== Cryptococcus neoformans CNAG_03053 – Large subunit ribosomal protein L23 [J9VGW3] ==

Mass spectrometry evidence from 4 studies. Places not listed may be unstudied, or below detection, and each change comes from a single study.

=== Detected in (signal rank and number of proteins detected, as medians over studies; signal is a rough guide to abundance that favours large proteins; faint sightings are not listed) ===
cultured cells	no. 87 of 2700 (3 studies, 55 to 98)

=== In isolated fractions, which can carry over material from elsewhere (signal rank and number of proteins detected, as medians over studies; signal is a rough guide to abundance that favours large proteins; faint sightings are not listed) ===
cultured cells, cytoplasm	no. 170 of 820 (1 study)

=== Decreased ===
DMEM at 37°C and 5% CO2 vs YPD at 30°C, wild type — Cryptococcus neoformans KN99 cells — 2.9x (n=4)